## LL-diaminopimelate aminotransferase (dapL), Bacteroides thetaiotaomicron [Q8AAB8]

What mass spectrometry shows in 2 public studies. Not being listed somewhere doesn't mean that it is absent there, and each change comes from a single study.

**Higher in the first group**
• whole cells of Bacteroides thetaiotaomicron VPI-5482 | BT1221 (G6PDH) deletion vs wild type | quantified only in ΔG6PDH (n=6)
• whole cells of Bacteroides thetaiotaomicron VPI-5482 | rokA (glucokinase) deletion vs wild type | quantified only in Δglk (n=5)

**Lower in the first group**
• Bacteroides thetaiotaomicron VPI-5482 cultures in minimal medium | soy protein vs glucose as sole carbon source | 2.4x (n=3)